**Proteins of rice (Oryza sativa) seeds prepared by SP3 and measured by 4D-DIA [1-352 of 5991]**

Whole rice seeds were ground and homogenized in an SDS-containing buffer. Proteins were bound, washed and trypsin-digested on paramagnetic beads (SP3), then measured by label-free four-dimensional data-independent acquisition on a timsTOF instrument. A rice grain consists mostly of starchy endosperm, which stores starch and storage proteins, together with a small embryo. The study was designed to compare sample preparation and acquisition methods.

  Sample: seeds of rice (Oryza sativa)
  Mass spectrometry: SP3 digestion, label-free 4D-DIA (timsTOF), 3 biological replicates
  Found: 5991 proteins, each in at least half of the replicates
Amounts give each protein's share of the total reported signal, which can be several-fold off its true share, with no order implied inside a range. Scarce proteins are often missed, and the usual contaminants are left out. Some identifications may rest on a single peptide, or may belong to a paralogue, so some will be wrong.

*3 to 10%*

| symbol | protein name |
| --- | --- |
| GluB1-A | Glutelin type-B 1 |

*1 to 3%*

| gene | protein name |
| --- | --- |
| AGPL2 | Glucose-1-phosphate adenylyltransferase large subunit 2, cytosolic |
| BIP1 | Heat shock 70 kDa protein BIP1 |
| GLUA2 | Glutelin type-A 2 |
| GLUA3 | Glutelin type-A 3 |
| OLE16 | Oleosin 16 kDa |
| Os03g0663800 | 63 kDa globulin-like protein |
| Os03g0793700 | Cupincin |
| REFA1 | Elongation factor 1-alpha |

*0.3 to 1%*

| symbol | protein |
| --- | --- |
| B7EVB8 | Glucose-1-phosphate adenylyltransferase |
| ENO1 | Enolase |
| FBA3 | Fructose-bisphosphate aldolase 3, cytoplasmic |
| GAPC2 | Glyceraldehyde-3-phosphate dehydrogenase 2, cytosolic |
| GAPC3 | Glyceraldehyde-3-phosphate dehydrogenase 3, cytosolic |
| GLUA1 | Glutelin type-A 1 |
| GLUB4/GLUB5 | Glutelin type-B 4 |
| GLYI-11 | Lactoylglutathione lyase |
| HSP16.9A | 16.9 kDa class I heat shock protein 1 |
| LEA19 | Late embryogenesis abundant protein 19 |
| NDKR | Nucleoside diphosphate kinase 1 |
| Os01g0631900 | Os01g0631900 protein |
| Os01g0760600 | Aspartate aminotransferase, cytoplasmic |
| Os02g0146600 | Eukaryotic initiation factor 4A-3 |
| Os02g0169300 | Phosphoglycerate kinase |
| Os02g0534800 | 30S ribosomal protein S11, chloroplastic |
| Os04g0118400 | OSJNBa0020P07.3 protein |
| Os04g0404400 | Os04g0404400 protein |
| Os05g0140800 | Glucose and ribitol dehydrogenase homolog |
| Os05g0499100 | 19 kDa globulin |
| Os07g0206500 | 13 kDa prolamin |
| Os07g0222100 | Os07g0222100 protein |
| Os07g0614500 | Elongation factor 1-delta 1 |
| Os08g0545200 | Os08g0545200 protein |
| Os09g0553200 | UTP--glucose-1-phosphate uridylyltransferase |
| Os10g0390500 | alanine transaminase |
| Os10g0464300 | Os10g0464300 protein |
| Os10g0478200 | Malate dehydrogenase, cytoplasmic |
| Os12g0244100 | Os12g0244100 protein |
| OsJ_06044 | Glutelin |
| OsJ_06612 | Cupin type-1 domain-containing protein |
| OsJ_13773 | Pullulanase |
| OsJ_35326 | Uncharacterized protein |
| PDIL1-1 | Protein disulfide isomerase-like 1-1 |
| pho1 | Alpha-1,4 glucan phosphorylase |
| PPDK1 | Pyruvate, phosphate dikinase 1, chloroplastic |
| RPS27AB | Ubiquitin-ribosomal protein eS31y fusion protein |
| SBE1 | 1,4-alpha-glucan-branching enzyme, chloroplastic/amyloplastic |
| SUS2 | Sucrose synthase 2 |

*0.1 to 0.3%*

| gene | name |
| --- | --- |
| ADH1 | Alcohol dehydrogenase 1 |
| ATPA | ATP synthase subunit alpha, mitochondrial |
| ATPB | ATP synthase subunit beta, mitochondrial |
| B1130E10.110 | 13 kDa prolamin |
| B1153E06.13-1 | alpha-glucosidase |
| B1NEV8 | Putative group 3 LEA protein |
| B7SDF0 | Glycin-rich RNA binding protein |
| BAS1 | 2-Cys peroxiredoxin BAS1, chloroplastic |
| BIP2 | Heat shock 70 kDa protein BIP2 |
| Chib3H-h | Xylanase inhibitor protein 2 |
| EMP1 | Embryonic abundant protein 1 |
| FBA1 | Fructose-bisphosphate aldolase 1, cytoplasmic |
| GAPC1 | Glyceraldehyde-3-phosphate dehydrogenase 1, cytosolic |
| GF14C | 14-3-3-like protein GF14-C |
| GF14E | 14-3-3-like protein GF14-E |
| GSTF2 | Probable glutathione S-transferase GSTF2 |
| HSP17.9A | 17.9 kDa class I heat shock protein |
| HSP81-3 | Heat shock protein 81-3 |
| LEA17 | Late embryogenesis abundant protein 17 |
| LOC_Os11g05370 | Ribosomal protein L24, putative |
| LOC_Os11g05560 | signal-recognition-particle GTPase |
| LTP | Non-specific lipid-transfer protein 1 |
| OJ1014_E09.28 | 60S ribosomal protein L4/L1 |
| OJ1116_C08.108 | Allergenic protein |
| OJ1119_B04.29 | 40S ribosomal protein S2 |
| OJ1773_H01.104 | 40S ribosomal protein S11 |
| OLE18 | Oleosin 18 kDa |
| Os01g0102700 | Os01g0102700 protein |
| Os01g0128400 | Os01g0128400 protein |
| Os01g0159600 | Os01g0159600 protein |
| Os01g0348700 | 60S ribosomal protein L23A |
| Os01g0663400 | Os01g0663400 protein |
| Os01g0962600 | 40S ribosomal protein S10 |
| Os02g0103700 | Os02g0103700 protein |
| Os02g0175600 | 60S ribosomal protein L27a |
| Os02g0202400 | Brittle-1 protein, chloroplast |
| Os02g0220500 | Elongation factor 1-gamma 2 |
| Os02g0229000 | 40S ribosomal protein S24 |
| Os02g0284600 | 60S ribosomal protein L27 |
| Os02g0478600 | Small ribosomal subunit protein uS8c |
| Os02g0523500 | Ribonuclease |
| Os02g0528200 | 1,4-alpha-glucan branching enzyme |
| Os02g0591700 | 60S ribosomal protein L6 |
| Os02g0718900 | ADP,ATP carrier protein, mitochondrial |
| Os02g0767500 | Mitochondrial phosphate transporter |
| Os03g0154700 | 30S ribosomal protein S4, chloroplastic |
| Os03g0197300 | Os03g0197300 protein |
| Os03g0238600 | Purple acid phosphatase |
| Os03g0297100 | 40S ribosomal protein S7 |
| Os03g0343500 | Large ribosomal subunit protein eL22 |
| Os03g0390000 | 40S ribosomal protein S6 |
| Os03g0576700 | 60S ribosomal protein L13 |
| Os03g0804700 | Germin-like protein 3-8 |
| Os04g0376000 | OSJNBb0006N15.8 protein |
| Os04g0515300 | OSJNBb0070J16.13 protein |
| Os04g0574200 | OSJNBa0019K04.16 protein |
| Os04g0598200 | Os04g0598200 protein |
| Os05g0106600 | Actin |
| Os05g0111200 | Amino acid selective channel protein |
| Os05g0155100 | Cytoplasmic ribosomal protein L18 |
| Os05g0274900 | Ribosomal protein L15 |
| Os05g0331366 | Os05g0331366 protein |
| Os05g0350500 | DNA-binding protein GBP16 |
| Os05g0438800 | Actin 1 |
| Os05g0508500 | Os05g0508500 protein |
| Os05g0565000 | 60S ribosomal protein L18a |
| Os06g0114000 | Chaperonin 60 beta |
| Os06g0668200 | Phosphoglycerate kinase |
| Os07g0173700 | Os07g0173700 protein |
| Os07g0638300 | 1-Cys peroxiredoxin A |
| Os07g0662500 | Elongation factor 1-beta |
| Os08g0117300 | Small ribosomal subunit protein uS15y |
| Os08g0187800 | Glucose-6-phosphate/phosphate translocator |
| Os08g0191100 | Putative aconitate hydratase, cytoplasmic |
| Os08g0273300 | Os08g0273300 protein |
| Os08g0434300 | Malate dehydrogenase |
| Os09g0258600 | Os09g0258600 protein |
| Os09g0347700 | Os09g0347700 protein |
| Os09g0446800 | formate--tetrahydrofolate ligase |
| Os10g0189100 | phosphoglucomutase (alpha-D-glucose-1,6-bisphosphate-dependent) |
| Os10g0411700 | Os10g0411700 protein |
| Os10g0411800 | Os10g0411800 protein |
| Os10g0563700 | Nucleoside diphosphate kinase |
| Os11g0482000 | Small ribosomal subunit protein uS7c |
| Os11g0703900 | DnaK-type molecular chaperone hsp70-rice |
| Os12g0406200 | Small ribosomal subunit protein eS1 |
| Os12g0567700 | Os12g0567700 protein |
| Os12g0623900 | 5-methyltetrahydropteroyltriglutamate--homocysteine methyltransferase 1 |
| OSJNBa0006L06.3 | 60S ribosomal protein L21 |
| OSJNBb0018L13.11 | Stress-response A/B barrel domain-containing protein |
| OSJNBb0033N16.5 | phosphoglucomutase (alpha-D-glucose-1,6-bisphosphate-dependent) |
| OSJNBb0064P21.1 | Histone H4 |
| OSJNBb0081K01.9 | Os03g0756000 protein |
| OsJ_03874 | phosphoglycerate mutase (2,3-diphosphoglycerate-independent) |
| OsJ_03983 | 40S ribosomal protein S23 |
| OsJ_04602 | 60S ribosomal protein L7a |
| OsJ_09668 | Small ribosomal subunit protein uS2 |
| OsJ_10086 | Translocase of chloroplast |
| OsJ_10337 | Uncharacterized protein |
| OsJ_13451 | Rubisco subunit binding-protein alpha subunit (60 kDa chaperonin alpha subunit) |
| OsJ_15433 | Uncharacterized protein |
| OsJ_19397 | Large ribosomal subunit protein eL28 |
| OsJ_25485 | Superoxide dismutase |
| OsJ_26511 | Uncharacterized protein |
| OsJ_31997 | Protein TIC110, chloroplastic |
| OsJ_32925 | 2-isopropylmalate synthase |
| OsJ_33804 | Adenosylhomocysteinase |
| OsJ_35136 | 60S acidic ribosomal protein P0 |
| PDC2 | Pyruvate decarboxylase 2 |
| PDIL1-4 | Protein disulfide isomerase-like 1-4 |
| PFP-BETA | Pyrophosphate--fructose 6-phosphate 1-phosphotransferase subunit beta |
| PIP2-1 | Probable aquaporin PIP2-1 |
| PROLM25 | 13 kDa prolamin C |
| PROLM7 | Prolamin PPROL 14E |
| PRXIIC | Peroxiredoxin-2C |
| PUL | Pullulanase |
| R40C1 | Ricin B-like lectin R40C1 |
| RA16 | Alpha-amylase/trypsin inhibitor RA16 |
| RA5 | Seed allergenic protein RA5 |
| RAG2 | Seed allergenic protein RAG2 |
| RAN2 | GTP-binding nuclear protein Ran-2 |
| RPL10A | Large ribosomal subunit protein uL1 |
| RPL11 | Large ribosomal subunit protein uL5 |
| RPL3 | Large ribosomal subunit protein uL3 |
| RPL5A | Large ribosomal subunit protein uL18z |
| RPS16A | Small ribosomal subunit protein uS9 |
| RPS19A | Small ribosomal subunit protein eS19 |
| RPS4 | Small ribosomal subunit protein eS4 |
| RPS8 | Small ribosomal subunit protein eS8 |
| SUS1 | Sucrose synthase 1 |
| SUS4 | Sucrose synthase 4 |
| TCTP | Translationally-controlled tumor protein homolog |
| TIP3-1 | Probable aquaporin TIP3-1 |
| TOC75 | Protein TOC75, chloroplastic |
| TPI1.1 | Triosephosphate isomerase, cytosolic |
| TUBB4 | Tubulin beta-4 chain |
| VDAC1 | Mitochondrial outer membrane protein porin 1 |

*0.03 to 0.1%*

| gene | protein |
| --- | --- |
| A1YQH4 | Glutelin |
| ADH2 | Alcohol dehydrogenase 2 |
| ADK-B | Adenylate kinase 4 |
| AGD2 | Probable LL-diaminopimelate aminotransferase, chloroplastic |
| AGPS1 | Glucose-1-phosphate adenylyltransferase small subunit 1, chloroplastic/amyloplastic |
| ALDH5F1 | Succinate-semialdehyde dehydrogenase, mitochondrial |
| ARF/Os01g0813400 | ADP-ribosylation factor 2 |
| B1123E10.128 | Os07g0422100 protein |
| BADH2 | Betaine aldehyde dehydrogenase 2 |
| CLPC2 | Chaperone protein ClpC2, chloroplastic |
| CRO1 | Calreticulin |
| DHAR1 | Probable glutathione S-transferase DHAR1, cytosolic |
| ENODL1 | Early nodulin-like protein 1 |
| FLO7 | 2-oxoadipate dioxygenase/decarboxylase, chloroplastic/amyloplastic |
| FRK2 | Fructokinase-2 |
| GF14B | 14-3-3-like protein GF14-B |
| GLN1-3 | Glutamine synthetase cytosolic isozyme 1-3 |
| H2B.9 | Histone H2B.9 |
| LEA14 | Late embryogenesis abundant protein 14 |
| LOC_Os11g06750 | Os11g0168200 protein |
| LOC_Os12g22030 | Serine hydroxymethyltransferase |
| MFP | Peroxisomal fatty acid beta-oxidation multifunctional protein |
| OJ1111_H02.2 | Glutamate/malate translocator |
| OJ1344_B01.27-1 | aldehyde dehydrogenase (NAD(+)) |
| orf25 | ATP synthase protein MI25 |
| Os01g0133400 | Os01g0133400 protein |
| Os01g0227300 | Os01g0227300 protein |
| Os01g0265200 | Os01g0265200 protein |
| Os01g0328700 | Dihydrolipoyl dehydrogenase |
| Os01g0649100 | Malate dehydrogenase |
| Os01g0772800 | Signal recognition particle 54 kDa protein |
| Os01g0840700 | 60S ribosomal protein L36 |
| Os01g0841600 | Os01g0841600 protein |
| Os01g0860300 | Ribosomal protein |
| Os01g0866200 | Histone H3.2 |
| Os01g0871300 | Aspartate aminotransferase |
| Os01g0916400 | Os01g0916400 protein |
| Os02g0121300 | Peptidyl-prolyl cis-trans isomerase |
| Os02g0125100 | 3-isopropylmalate dehydratase large subunit |
| Os02g0220600 | Elongation factor 1-gamma 1 |
| Os02g0235600 | Os02g0235600 protein |
| Os02g0236000 | Aspartate aminotransferase |
| Os02g0250600 | Late embryogenesis abundant domain-containing protein |
| Os02g0287000 | Small ribosomal subunit protein eS1 |
| Os02g0321900 | Ribosomal protein |
| Os02g0478700 | 40S ribosomal protein S27 |
| Os02g0509500 | Os02g0509500 protein |
| Os02g0686400 | aspartate--tRNA ligase |
| Os02g0753800 | Annexin |
| Os02g0821200 | Large ribosomal subunit protein eL28 |
| Os03g0113700 | Os03g0113700 protein |
| Os03g0139100 | Os03g0139100 protein |
| Os03g0171900 | Os03g0171900 protein |
| Os03g0277500 | Os03g0277500 protein |
| Os03g0278500 | Polyadenylate-binding protein |
| Os03g0305600 | Os03g0305600 protein |
| Os03g0337800 | Ribosomal protein L19 |
| Os03g0341100 | Os03g0341100 protein |
| Os03g0577000 | 30S ribosomal protein S3, chloroplastic |
| Os03g0601500 | Os03g0601500 protein |
| Os03g0776000 | Glucose-6-phosphate isomerase, cytosolic A |
| Os03g0800700 | Thioredoxin H2-2 |
| Os04g0386600 | OSJNBa0044M19.9 protein |
| Os04g0473400 | 60S ribosomal protein L6 |
| Os04g0482800 | Os04g0482800 protein |
| Os04g0556300 | Glutathione peroxidase |
| Os04g0589800 | OSJNBa0086O06.12 protein |
| Os04g0605900 | Os04g0605900 protein |
| Os04g0650800 | D-3-phosphoglycerate dehydrogenase |
| Os05g0116000 | Legumin |
| Os05g0151400 | Os05g0151400 protein |
| Os05g0155601 | Importin subunit alpha-1b |
| Os05g0156900 | H(+)-exporting diphosphatase |
| Os05g0302700 | ADP/ATP translocase |
| Os05g0368300 | 40S ribosomal protein S4 |
| Os05g0418000 | Guanosine nucleotide diphosphate dissociation inhibitor |
| Os05g0459900 | 60S ribosomal protein L36 |
| Os05g0460000 | Hsp70 |
| Os05g0477900 | Non-specific lipid-transfer protein |
| Os05g0482700 | phosphoglycerate mutase (2,3-diphosphoglycerate-independent) |
| Os05g0564400 | GTP-binding protein |
| Os05g0569500 | Os05g0569500 protein |
| Os05g0576700 | Os05g0576700 protein |
| Os06g0152100 | Profilin LP04 |
| Os06g0173100 | 26S proteasome regulatory particle triple-A ATPase subunit5a |
| Os06g0221300 | Dehydration stress-induced protein |
| Os06g0270900 | Aldehyde dehydrogenase ALDH2b |
| Os06g0486800 | Formate dehydrogenase 1, mitochondrial |
| Os06g0507200 | Os06g0507200 protein |
| Os06g0559500 | Os06g0559500 protein |
| Os06g0571400 | Elongation factor 1-gamma 3 |
| Os06g0675700 | Probable alpha-glucosidase Os06g0675700 |
| Os06g0701100 | Eukaryotic initiation factor 4A-1 |
| Os07g0188800 | methylmalonate-semialdehyde dehydrogenase (CoA acylating) |
| Os07g0674200 | 60S ribosomal protein L22 |
| Os08g0116500 | Acidic ribosomal protein P1a |
| Os08g0156800 | Large ribosomal subunit protein eL34 |
| Os08g0524000 | Signal recognition particle receptor subunit beta |
| Os08g0524600 | Os08g0524600 protein |
| Os08g0559200 | 40S ribosomal protein S25 |
| Os09g0277800 | Enoyl-[acyl-carrier-protein] reductase [NADH] 2, chloroplastic |
| Os09g0438700 | Chaperonin 21 |
| Os09g0498500 | Os09g0498500 protein |
| Os10g0462900 | Mitochondrial chaperonin-60 |
| Os10g0528400 | glutathione transferase |
| Os10g0529300 | Glutathione S-transferase |
| Os11g0148500 | Pyruvate kinase 1, cytosolic |
| Os12g0235800 | argininosuccinate synthase |
| Os12g0443700 | proline--tRNA ligase |
| Os12g0560300 | Os12g0560300 protein |
| OSJNBa0037H03.5 | Carboxypeptidase |
| OSJNBa0047E24.27 | Stress-related protein |
| OSJNBa0071I20.6 | Os10g0170200 protein |
| OSJNBa0091P11.33 | Embryo-specific protein |
| OsJ_01451 | Uncharacterized protein |
| OsJ_04727 | Uncharacterized protein |
| OsJ_08768 | 40S ribosomal protein S30 |
| OsJ_09894 | mitochondrial processing peptidase |
| OsJ_10753 | Cupin type-1 domain-containing protein |
| OsJ_14665 | Calnexin |
| OsJ_16146 | Uncharacterized protein |
| OsJ_17207 | Dihydrolipoyl dehydrogenase |
| OsJ_17967 | Uncharacterized protein |
| OsJ_19628 | Acetohydroxy-acid reductoisomerase |
| OsJ_26862 | indole-3-glycerol-phosphate synthase |
| OsJ_27689 | Fe2OG dioxygenase domain-containing protein |
| OsJ_31677 | Cell division cycle protein 48 homolog |
| OsJ_32091 | Uncharacterized protein |
| OsJ_36031 | Uncharacterized protein |
| OsLKR/SDH | Lysine ketoglutarate reductase/saccharopine dehydrogenase |
| P0005C02.108 | Fasciclin-like arabinogalactan-protein |
| P0017B12.8-1 | H(+)-exporting diphosphatase |
| P0021C04.6 | Transmembrane protein Tmp21 |
| P0453E05.118 | Eukaryotic translation initiation factor 5A |
| P0481E08.35 | Heat shock protein 90 |
| P0528E04.36-1 | Chaperonin 21 |
| P0655A07.5-2 | Peptidyl-prolyl cis-trans isomerase |
| PAA1 | Proteasome subunit alpha type-6 |
| PAE1 | Proteasome subunit alpha type-5 |
| PDIL2-3 | Protein disulfide isomerase-like 2-3 |
| PFP-ALPHA | Pyrophosphate--fructose 6-phosphate 1-phosphotransferase subunit alpha |
| PM19L | Membrane protein PM19L |
| PURA1 | Adenylosuccinate synthetase 1, chloroplastic |
| R40G2 | Ricin B-like lectin R40G2 |
| RAB25 | Dehydrin Rab25 |
| RACK1A | Small ribosomal subunit protein RACK1z |
| RIC1 | Ras-related protein RIC1 |
| RPL7A-2/RPL7A-1 | Large ribosomal subunit protein eL8y |
| RPS10-1/RPS10-2 | Small ribosomal subunit protein eS10z |
| RPS21 | Small ribosomal subunit protein eS21 |
| SAM2 | S-adenosylmethionine synthase 2 |
| SC34 | Large ribosomal subunit protein uL16z |
| SG12 | Large ribosomal subunit protein uL16y |
| SODA | Superoxide dismutase [Mn], mitochondrial |
| SODCC1 | Superoxide dismutase [Cu-Zn] 1 |
| SPP | Stromal processing peptidase, chloroplastic |
| SS1 | Soluble starch synthase 1, chloroplastic/amyloplastic |
| SSII-3 | Soluble starch synthase II-3 |
| TIP1-1 | Probable aquaporin TIP1-1 |
| TRXH | Thioredoxin H1 |
| TUBA | Tubulin alpha-2 chain |
| TUBB3 | Tubulin beta-3 chain |
| UAM1 | UDP-arabinopyranose mutase 1 |
| UGD3 | UDP-glucose 6-dehydrogenase 3 |
| VDAC2 | Mitochondrial outer membrane protein porin 2 |
| VDAC5 | Mitochondrial outer membrane protein porin 5 |
| YCHF1 | Obg-like ATPase 1 |

Storage proteins dominate the top of the list. They include glutelins type-A and type-B, the 63 kDa and 19 kDa globulins, cupincin and prolamins, along with the oil-body protein oleosin 16 kDa. Enzymes of starch synthesis and turnover rank high too, among them ADP-glucose pyrophosphorylase, starch branching enzyme, alpha-glucan phosphorylase and pullulanase. Late embryogenesis abundant protein 19 and a small heat shock protein reflect the desiccation tolerance of mature seed.